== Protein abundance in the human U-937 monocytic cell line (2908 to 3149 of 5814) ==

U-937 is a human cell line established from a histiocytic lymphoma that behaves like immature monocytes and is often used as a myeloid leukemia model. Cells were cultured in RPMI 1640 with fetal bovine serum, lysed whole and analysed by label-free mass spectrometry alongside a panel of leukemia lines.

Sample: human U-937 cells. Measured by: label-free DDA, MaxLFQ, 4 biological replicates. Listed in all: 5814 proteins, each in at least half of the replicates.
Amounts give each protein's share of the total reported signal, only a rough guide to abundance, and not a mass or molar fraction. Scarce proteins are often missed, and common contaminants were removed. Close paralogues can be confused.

gene name	protein	share (ppm)
DUSP23	Dual specificity protein phosphatase 23	33
CHMP2B	Charged multivesicular body protein 2b	33
ATP6V1F	V-type proton ATPase subunit F	33
TUBB4A	Tubulin beta-4A chain	33
MCCC1	Methylcrotonoyl-CoA carboxylase subunit alpha, mitochondrial	33
OARD1	ADP-ribose glycohydrolase OARD1	33
VPS35L	VPS35 endosomal protein-sorting factor-like	33
MRPS30	Large ribosomal subunit protein mL65	33
TIMM21	Mitochondrial import inner membrane translocase subunit Tim21	33
HEATR5B	HEAT repeat-containing protein 5B	33
GALNS	N-acetylgalactosamine-6-sulfatase	33
SHOC2	Leucine-rich repeat protein SHOC-2	33
NARS2	Asparaginyl-tRNA synthetase	33
DUSP3	Dual specificity protein phosphatase 3	33
GLYR1	Cytokine-like nuclear factor N-PAC	33
FASTKD2	FAST kinase domain-containing protein 2, mitochondrial	33
SLX9	Ribosome biogenesis protein SLX9 homolog	33
SCD	Stearoyl-CoA desaturase	33
RP2	Protein XRP2	33
TRIP11	Thyroid receptor-interacting protein 11	33
EMC8	ER membrane protein complex subunit 8	33
DCAF1	DDB1- and CUL4-associated factor 1	33
PFDN4	Prefoldin subunit 4	33
CC2D1A	Coiled-coil and C2 domain-containing protein 1A	33
MRPS18A	Large ribosomal subunit protein mL66	33
THOC7	THO complex subunit 7	33
GGT1	Glutathione hydrolase 1 proenzyme	33
URB2	Unhealthy ribosome biogenesis protein 2 homolog	33
OVCA2	Esterase OVCA2	32
BDH1	D-beta-hydroxybutyrate dehydrogenase, mitochondrial	32
KIF20B	Kinesin-like protein KIF20B	32
EHMT1	Histone-lysine N-methyltransferase EHMT1	32
MIS18A	Protein Mis18-alpha	32
FLYWCH2	FLYWCH family member 2	32
NUDT15	Nucleotide triphosphate diphosphatase NUDT15	32
TIMMDC1	Complex I assembly factor TIMMDC1, mitochondrial	32
CLK3	Dual specificity protein kinase CLK3	32
GTF2B	Transcription initiation factor IIB	32
CASP4	Caspase-4	32
CD33	Myeloid cell surface antigen CD33	32
CFDP1	Craniofacial development protein 1	32
RABL6	Rab-like protein 6	32
RNF113A	E3 ubiquitin-protein ligase RNF113A	32
UBE2L6	Ubiquitin/ISG15-conjugating enzyme E2 L6	32
VPS13A	Intermembrane lipid transfer protein VPS13A	32
HAX1	HCLS1-associated protein X-1	32
UBLCP1	Ubiquitin-like domain-containing CTD phosphatase 1	32
HSBP1	Heat shock factor-binding protein 1	32
IKBKB	Inhibitor of nuclear factor kappa-B kinase subunit beta	32
MRPL4	Large ribosomal subunit protein uL4m	32
SMAD3	Mothers against decapentaplegic homolog 3	32
METTL3	N(6)-adenosine-methyltransferase catalytic subunit METTL3	32
SUGP1	SURP and G-patch domain-containing protein 1	32
PPP1R7	Protein phosphatase 1 regulatory subunit 7	32
ARAF	Serine/threonine-protein kinase A-Raf	32
ALKBH1	Nucleic acid dioxygenase ALKBH1	32
COQ8A	Atypical kinase COQ8A, mitochondrial	32
TUBB2B	Tubulin beta-2B chain	32
KNTC1	Kinetochore-associated protein 1	32
RREB1	Ras-responsive element-binding protein 1	32
RRP8	Ribosomal RNA-processing protein 8	32
ATP6AP1	V-type proton ATPase subunit S1	32
ASF1A	Histone chaperone ASF1A	32
FKBP9	Peptidyl-prolyl cis-trans isomerase FKBP9	32
SZRD1	SUZ RNA-binding domain-containing	32
NEDD8	NEDD8 ubiquitin like modifier	32
SLC27A2	Long-chain fatty acid transport protein 2	32
GPALPP1	GPALPP motifs-containing protein 1	32
FNTB	Protein farnesyltransferase subunit beta	31
RBMS1	RNA-binding motif, single-stranded-interacting protein 1	31
EMC7	Endoplasmic reticulum membrane protein complex subunit 7	31
TSG101	Tumor susceptibility gene 101 protein	31
NDUFV2	NADH dehydrogenase [ubiquinone] flavoprotein 2, mitochondrial	31
ANKLE2	Ankyrin repeat and LEM domain-containing protein 2	31
USP11	Ubiquitin carboxyl-terminal hydrolase 11	31
VPS33A	Vacuolar protein sorting-associated protein 33A	31
VPS36	Vacuolar protein-sorting-associated protein 36	31
DHRS7	Dehydrogenase/reductase SDR family member 7	31
CCNK	Cyclin-K	31
MRPL11	Large ribosomal subunit protein uL11m	31
CMSS1	Protein CMSS1	31
NGLY1	Peptide-N(4)-(N-acetyl-beta-glucosaminyl)asparagine amidase	31
PIK3R4	Phosphoinositide 3-kinase regulatory subunit 4	31
COMMD8	COMM domain-containing protein 8	31
DHODH	Dihydroorotate dehydrogenase (quinone), mitochondrial	31
VIPAS39	Spermatogenesis-defective protein 39 homolog	31
HSF1	Heat shock factor protein 1	31
SMARCA2	SWI/SNF-related matrix-associated actin-dependent regulator of chromatin subfamily A member 2	31
TMED5	Transmembrane emp24 domain-containing protein 5	31
BCAT1	Branched-chain-amino-acid aminotransferase, cytosolic	31
RDX	Radixin	31
MRPL53	Large ribosomal subunit protein mL53	31
DNAJB12	DnaJ homolog subfamily B member 12	31
MRPS18B	Small ribosomal subunit protein mS40	31
LRRC58	Leucine-rich repeat-containing protein 58	31
ZBTB7A	Zinc finger and BTB domain-containing protein 7A	31
GABARAP	Gamma-aminobutyric acid receptor-associated protein	31
PUM2	Pumilio homolog 2	31
RGS10	Regulator of G-protein signaling 10	31
CRELD2	Protein disulfide isomerase CRELD2	31
LAMTOR3	Ragulator complex protein LAMTOR3	31
GTF2E1	General transcription factor IIE subunit 1	31
RSBN1L	Lysine-specific demethylase RSBN1L	31
SCO2	Protein SCO2 homolog, mitochondrial	31
ITPR2	Inositol 1,4,5-trisphosphate-gated calcium channel ITPR2	31
SQLE	Squalene monooxygenase	31
MTMR6	Phosphatidylinositol-3,5-bisphosphate 3-phosphatase MTMR6	31
ARFGAP1	ADP-ribosylation factor GTPase-activating protein 1	31
TRIM21	E3 ubiquitin-protein ligase TRIM21	30
MAX	Protein max	30
CDC23	Cell division cycle protein 23 homolog	30
WAC	WW domain-containing adapter protein with coiled-coil	30
ANLN	Anillin	30
APBB1IP	Amyloid beta A4 precursor protein-binding family B member 1-interacting protein	30
RPP30	Ribonuclease P protein subunit p30	30
HS2ST1	Heparan sulfate 2-O-sulfotransferase 1	30
TACO1	Translational activator of cytochrome c oxidase 1	30
INCENP	Inner centromere protein	30
CDC16	Cell division cycle protein 16 homolog	30
MRPL17	Large ribosomal subunit protein bL17m	30
ARL6IP4	ADP-ribosylation factor-like protein 6-interacting protein 4	30
ORC2	Origin recognition complex subunit 2	30
PREX1	Phosphatidylinositol 3,4,5-trisphosphate-dependent Rac exchanger 1 protein	30
IGF2BP2	Insulin-like growth factor 2 mRNA-binding protein 2	30
GTF2H2/GTF2H2C	General transcription factor IIH subunit 2	30
ACAP1	Arf-GAP with coiled-coil, ANK repeat and PH domain-containing protein 1	30
ARMC1	Armadillo repeat-containing protein 1	30
TOR3A	Torsin-3A	30
RAB5A	Ras-related protein Rab-5A	30
ANAPC5	Anaphase-promoting complex subunit 5	30
CCDC137	Coiled-coil domain-containing protein 137	30
DSC2	Desmocollin-2	30
GTF3C2	General transcription factor 3C polypeptide 2	30
RTCA	RNA 3'-terminal phosphate cyclase	30
TIMM10	Mitochondrial import inner membrane translocase subunit Tim10	30
EED	Polycomb protein EED	30
NLRC3	NLR family CARD domain-containing protein 3	30
CDK13	Cyclin-dependent kinase 13	30
ERGIC3	Endoplasmic reticulum-Golgi intermediate compartment protein 3	30
PPFIA1	Liprin-alpha-1	30
ATF1	Cyclic AMP-dependent transcription factor ATF-1	30
FKBP15	FK506-binding protein 15	30
MRRF	Ribosome-recycling factor, mitochondrial	30
COMMD5	COMM domain-containing protein 5	30
USP3	Ubiquitin carboxyl-terminal hydrolase 3	30
PDLIM2	PDZ and LIM domain protein 2	30
OS9	Protein OS-9	29
GRB10	Growth factor receptor-bound protein 10	29
CAPN7	Calpain-7	29
NUDCD2	NudC domain-containing protein 2	29
NCAPG2	Condensin-2 complex subunit G2	29
IST1	IST1 homolog	29
DUSP12	Dual specificity protein phosphatase 12	29
FXN	Frataxin, mitochondrial	29
COPS8	COP9 signalosome complex subunit 8	29
PTP4A2	Protein tyrosine phosphatase type IVA 2	29
EXOSC9	Exosome complex component RRP45	29
CCDC43	Coiled-coil domain-containing protein 43	29
EXOSC5	Exosome complex component RRP46	29
ATXN2	Ataxin-2	29
PRCC	Proline-rich protein PRCC	29
RFT1	Man(5)GlcNAc(2)-PP-dolichol translocation protein RFT1	29
ARF5	ADP-ribosylation factor 5	29
NEU1	Sialidase-1	29
CNOT3	CCR4-NOT transcription complex subunit 3	29
TIMM23/TIMM23B	Mitochondrial import inner membrane translocase subunit Tim23	29
PPIL3	Peptidyl-prolyl cis-trans isomerase-like 3	29
ENY2	Transcription and mRNA export factor ENY2	29
NHLRC2	NHL repeat-containing protein 2	29
SEC24A	Protein transport protein Sec24A	29
COMMD1	COMM domain-containing protein 1	29
VARS2	Valine--tRNA ligase, mitochondrial	29
ETV6	Transcription factor ETV6	29
AVEN	Cell death regulator Aven	29
KIAA2013	Uncharacterized protein KIAA2013	29
SCARB1	Scavenger receptor class B member 1	29
SLC25A22	Mitochondrial glutamate carrier 1	29
DRG2	Developmentally-regulated GTP-binding protein 2	29
CNOT2	CCR4-NOT transcription complex subunit 2	29
SPAG7	Sperm-associated antigen 7	29
MFN2	Mitofusin-2	29
JAK3	Tyrosine-protein kinase JAK3	29
HMMR	Hyaluronan mediated motility receptor	29
ASL	Argininosuccinate lyase	29
TK1	Thymidine kinase	29
CLEC11A	C-type lectin domain family 11 member A	29
PPP1R9B	Neurabin-2	29
BUD23	18S rRNA (guanine-N(7))-methyltransferase	29
TCF25	Ribosome quality control complex subunit TCF25	29
SLC35B2	Adenosine 3'-phospho 5'-phosphosulfate transporter 1	29
DCUN1D1	DCN1-like protein 1	28
FAM3C	Protein FAM3C	28
WDR44	WD repeat-containing protein 44	28
KYAT3	Kynurenine--oxoglutarate transaminase 3	28
MRPL47	Large ribosomal subunit protein uL29m	28
SPTLC2	Serine palmitoyltransferase 2	28
IGFBP2	Insulin-like growth factor-binding protein 2	28
KRAS	GTPase KRas	28
CLCN7	H(+)/Cl(-) exchange transporter 7	28
SNAPIN	SNARE-associated protein Snapin	28
TERF2	Telomeric repeat-binding factor 2	28
UBE2G2	Ubiquitin-conjugating enzyme E2 G2	28
MYH14	Myosin-14	28
GINS4	DNA replication complex GINS protein SLD5	28
SPOUT1	28S rRNA (uridine-N(3))-methyltransferase	28
CTBP2	C-terminal-binding protein 2	28
NDUFS5	NADH dehydrogenase [ubiquinone] iron-sulfur protein 5	28
ZNG1B	Zinc-regulated GTPase metalloprotein activator 1B	28
FDXR	NADPH:adrenodoxin oxidoreductase, mitochondrial	28
MYO5A	Unconventional myosin-Va	28
BMI1	Polycomb complex protein BMI-1	28
RMDN3	Regulator of microtubule dynamics protein 3	28
LAGE3	EKC/KEOPS complex subunit LAGE3	28
SAR1B	Small COPII coat GTPase SAR1B	28
EIPR1	EARP and GARP complex-interacting protein 1	28
CKS1B	Cyclin-dependent kinases regulatory subunit 1	28
EPN1	Epsin-1	28
TBK1	Serine/threonine-protein kinase TBK1	28
SCML2	Sex comb on midleg-like protein 2	28
MRPS10	Small ribosomal subunit protein uS10m	28
THEM6	Protein THEM6	28
PTGES2	Prostaglandin E synthase 2	28
VAC14	Protein VAC14 homolog	28
SP1	Transcription factor Sp1	28
CUTC	Copper homeostasis protein cutC homolog	28
EMILIN2	EMILIN-2	28
MON2	Protein MON2 homolog	28
TMEM30A	Cell cycle control protein 50A	28
ACADSB	Short/branched chain specific acyl-CoA dehydrogenase, mitochondrial	28
DNAJC17	DnaJ homolog subfamily C member 17	28
CEBPE	CCAAT/enhancer-binding protein epsilon	28
MTHFS	5-formyltetrahydrofolate cyclo-ligase	28
YARS2	Tyrosine--tRNA ligase, mitochondrial	28
ICAM3	Intercellular adhesion molecule 3	28
ATM	Serine-protein kinase ATM	28
AGA	N(4)-(beta-N-acetylglucosaminyl)-L-asparaginase	28
INTS9	Integrator complex subunit 9	28
POLR2J/POLR2J2/POLR2J3	DNA-directed RNA polymerase II subunit RPB11-a	28
GGA2	ADP-ribosylation factor-binding protein GGA2	27
POLR1F	DNA-directed RNA polymerase I subunit RPA43	27
POGLUT3	Protein O-glucosyltransferase 3	27
TOM1	Target of Myb1 membrane trafficking protein	27